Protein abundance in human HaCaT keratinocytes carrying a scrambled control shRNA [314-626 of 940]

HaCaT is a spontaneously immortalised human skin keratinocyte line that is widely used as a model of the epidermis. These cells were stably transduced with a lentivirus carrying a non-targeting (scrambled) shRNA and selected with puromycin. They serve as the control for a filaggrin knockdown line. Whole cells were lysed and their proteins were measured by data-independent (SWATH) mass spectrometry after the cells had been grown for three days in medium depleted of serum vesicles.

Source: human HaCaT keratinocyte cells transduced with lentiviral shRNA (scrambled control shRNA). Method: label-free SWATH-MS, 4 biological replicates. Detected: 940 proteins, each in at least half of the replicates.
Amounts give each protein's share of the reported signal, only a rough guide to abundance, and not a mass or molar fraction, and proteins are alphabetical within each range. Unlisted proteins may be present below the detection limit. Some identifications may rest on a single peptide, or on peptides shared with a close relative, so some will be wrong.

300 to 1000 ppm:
AARS1 [P49588]; ABRACL [Q9P1F3]; ACADVL [P49748]; ACOT7 [O00154]; ACTR3 [P61158]; ADK [P55263]; AHSA1 [O95433]; AIMP1 [Q12904]; AK1 [P00568]; AK2 [P54819]; ALDH7A1 [P49419]; ALYREF [Q86V81]; ANP32E [Q9BTT0]; ANXA11 [P50995]; ANXA4 [P09525]; AP2A1 [O95782]; APRT [P07741]; ARF4 [P18085]; ARHGDIA [P52565]; ARPC1B [O15143].
ASNS [P08243]; ATP1B3 [P54709]; ATP5F1C [P36542]; BANF1 [O75531]; BSG [P35613]; CACYBP [Q9HB71]; CAD [P27708]; CALU [O43852]; CAND1 [Q86VP6]; CAPG [P40121]; CAPRIN1 [Q14444]; CAPZB [P47756]; CAST [P20810]; CAV1 [Q03135]; CAVIN3 [Q969G5]; CBR1 [P16152]; CCT5 [P48643]; CDC37 [Q16543]; CDC42 [P60953]; CIRBP [Q14011].
CNPY2 [Q9Y2B0]; COMT [P21964]; COPA [P53621]; COPZ1 [P61923]; CORO1B [Q9BR76]; COX4I1 [P13073]; CS [O75390]; CSE1L [P55060]; CSTB [P04080]; CTSB [P07858]; CTTN [Q14247]; DARS1 [P14868]; DBI [P07108]; DBNL [Q9UJU6]; DDB1 [Q16531]; DDX1 [Q92499]; DDX17 [Q92841]; DDX21 [Q9NR30]; DDX27 [Q96GQ7]; DDX39B [Q13838].
DDX3X [O00571]; DEK [P35659]; DHX15 [O43143]; DHX9 [Q08211]; DIAPH1 [O60610]; DLD [P09622]; DLST [P36957]; DSG2 [Q14126]; DSTN [P60981]; DYNC1H1 [Q14204]; EBP [Q15125]; ECHS1 [P30084]; EEF1E1 [O43324]; EFHD2 [Q96C19]; EFTUD2 [Q15029]; EGFR [P00533]; EHD1 [Q9H4M9]; EHD2 [Q9NZN4]; EIF3A [Q14152]; EIF3E [P60228].
EIF3F [O00303]; EIF3J [O75822]; EIF3L [Q9Y262]; EIF4G1 [Q04637]; EIF4H [Q15056]; ELAVL1 [Q15717]; EPRS1 [P07814]; ERH [P84090]; ERO1A [Q96HE7]; ETFA [P13804]; ETFB [P38117]; EWSR1 [Q01844]; FARSA [Q9Y285]; FBL [P22087]; FDPS [P14324]; FEN1 [P39748]; FH [P07954]; FKBP1A [P62942]; FKBP3 [Q00688]; FUBP1 [Q96AE4].
G3BP1 [Q13283]; GLO1 [Q04760]; GLOD4 [Q9HC38]; GPD2 [P43304]; GPRC5A [Q8NFJ5]; GSTK1 [Q9Y2Q3]; GSTO1 [P78417]; H1-0 [P07305]; HMGB2 [P26583]; HMGB3 [O15347]; HNRNPAB [Q99729]; HNRNPDL [O14979]; HNRNPH2 [P55795]; HNRNPH3 [P31942]; HNRNPR [O43390]; HNRNPUL2 [Q1KMD3]; HSD17B10 [Q99714]; HSPA4 [P34932]; HSPH1 [Q92598]; IARS1 [P41252].
IARS2 [Q9NSE4]; IDH3A [P50213]; IFITM3 [Q01628]; IMMT [Q16891]; IPO4 [Q8TEX9]; IPO5 [O00410]; IPO7 [O95373]; ITGB4 [P16144]; KPNA2 [P52292]; LARS1 [Q9P2J5]; LGALS3BP [Q08380]; LMNB1 [P20700]; LMNB2 [Q03252]; LRPPRC [P42704]; LTA4H [P09960]; MACROH2A1 [O75367]; MAP2K1 [Q02750]; MARCKS [P29966]; MARS1 [P56192]; MAT2A [P31153].
MATR3 [P43243]; MCM2 [P49736]; MCM3 [P25205]; MCM5 [P33992]; MYBBP1A [Q9BQG0]; NACA [E9PAV3]; NAMPT [P43490]; NAP1L1 [P55209]; NARS1 [O43776]; NEDD8 [Q15843]; NONO [Q15233]; NOP2 [P46087]; NOP56 [O00567]; NOP58 [Q9Y2X3]; NPEPPS [P55786]; NUMA1 [Q14980]; OAT [P04181]; OLA1 [Q9NTK5]; PABPN1 [Q86U42]; PAICS [P22234].
PDCD4 [Q53EL6]; PGLS [O95336]; PGRMC1 [O00264]; PKP1 [Q13835]; PKP3 [Q9Y446]; PLEC [Q15149]; PLIN3 [O60664]; PNP [P00491]; PPP1CA [P62136]; PRDX4 [Q13162]; PRKDC [P78527]; PRPF8 [Q6P2Q9]; PRXL2A [Q9BRX8]; PSMA2 [P25787]; PSMA3 [P25788]; PSMA5 [P28066]; PSMA6 [P60900]; PSMB1 [P20618]; PSMB2 [P49721]; PSMB5 [P28074].
PSMC1 [P62191]; PSMC2 [P35998]; PSMC3 [P17980]; PSMC6 [P62333]; PSMD1 [Q99460]; PSME2 [Q9UL46]; RAB10 [P61026]; RAB5C [P51148]; RALA [P11233]; RBM14 [Q96PK6]; RCC1 [P18754]; RCC2 [Q9P258]; RCN1 [Q15293]; RPL10 [P27635]; RPL18A [Q02543]; RPL22 [P35268]; RPL32 [P62910]; RPL35 [P42766]; RPL36AL [Q969Q0]; RPL38 [P63173].
RPS15 [P62841]; RPS17 [P08708]; RPS24 [P62847]; RPS27 [P42677]; RPS9 [P46781]; RTN4 [Q9NQC3]; RUVBL1 [Q9Y265]; S100A14 [Q9HCY8]; S100A2 [P29034]; SAFB [Q15424]; SARNP [P82979]; SCP2 [P22307]; SCRN1 [Q12765]; SEPTIN9 [Q9UHD8]; SERBP1 [Q8NC51]; SERPINB13 [Q9UIV8]; SF1 [Q15637]; SF3A3 [Q12874]; SF3B3 [Q15393]; SFPQ [P23246].
SHMT1 [P34896]; SLC1A5 [Q15758]; SLC25A1 [P53007]; SLC25A24 [Q6NUK1]; SLC2A1 [P11166]; SND1 [Q7KZF4]; SNRNP200 [O75643]; SNRNP70 [P08621]; SNRPA1 [P09661]; SNRPD1 [P62314]; SNRPG [P62308]; SPTAN1 [Q13813]; SPTBN1 [Q01082]; SQSTM1 [Q13501]; SRI [P30626]; SRM [P19623]; SRP9 [P49458]; SRSF6 [Q13247]; SRSF7 [Q16629]; SSB [P05455].
SSBP1 [Q04837]; SSR4 [P51571]; SSRP1 [Q08945]; ST13 [P50502]; SUB1 [P53999]; TARS1 [P26639]; TAX1BP3 [O14907]; TCOF1 [Q13428]; TES [Q9UGI8]; TMED10 [P49755]; TMPO [P42167]; TMX1 [Q9H3N1]; TOMM70 [O94826]; TPM1 [P09493]; TRIM29 [Q14134]; TUBB3 [Q13509]; TXNDC5 [Q8NBS9]; U2AF1 [Q01081]; U2AF2 [P26368]; UBE2D3 [P61077].
UBE2L3 [P68036]; UBE2V1 [Q13404]; UMPS [P11172]; UQCRC1 [P31930]; VBP1 [P61758]; VCL [P18206]; VPS35 [Q96QK1]; VPS4B [O75351]; XPO1 [O14980]; YARS1 [P54577]; YWHAG [P61981]; YWHAH [Q04917].

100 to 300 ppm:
ACAT1 [P24752]; ACAT2 [Q9BWD1]; APMAP [Q9HDC9]; ARCN1 [P48444]; ATP6V1A [P38606]; CAPZA1 [P52907]; CDV3 [Q9UKY7]; CORO1C [Q9ULV4]; CPNE1 [Q99829]; CTNNB1 [P35222]; EHD4 [Q9H223]; EIF2S3 [P41091]; EIF3I [Q13347]; EIF5 [P55010]; EIF6 [P56537]; EPB41L1 [Q9H4G0]; FKBP4 [Q02790]; FLOT2 [Q14254]; G6PD [P11413]; GSR [P00390]; H3C1 [P68431]; HP1BP3 [Q5SSJ5]; HUWE1 [Q7Z6Z7]; HYOU1 [Q9Y4L1]; KRT4 [P19013]; MCM4 [P33991]; NANS [Q9NR45]; NUDT21 [O43809].
NUTF2 [P61970]; PSMB4 [P28070]; RAB6A [P20340]; RPS29 [P62273]; RSL1D1 [O76021]; SEPTIN2 [Q15019]; TECR [Q9NZ01]; TIMM44 [O43615]; TJP2 [Q9UDY2]; TOMM40 [O96008]; TRAP1 [Q12931]; TRIM25 [Q14258]; TUBA4A [P68366].